# 3-Amino-4-hydroxybenzoic acid

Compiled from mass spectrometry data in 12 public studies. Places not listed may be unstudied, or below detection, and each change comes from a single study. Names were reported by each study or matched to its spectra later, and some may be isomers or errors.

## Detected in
- feces (Homo sapiens) [3 studies]
- blood plasma (Homo sapiens) [2 studies]
- urine (Homo sapiens) [2 studies]
- uterine fluid (Bos taurus) [1 study]
- liver (Homo sapiens) [1 study]
- keratinocytes (Homo sapiens) [1 study]
- blood (Homo sapiens) [1 study]
- cerebrospinal fluid (Mus musculus) [1 study]
- flag leaf (Triticum aestivum) [1 study]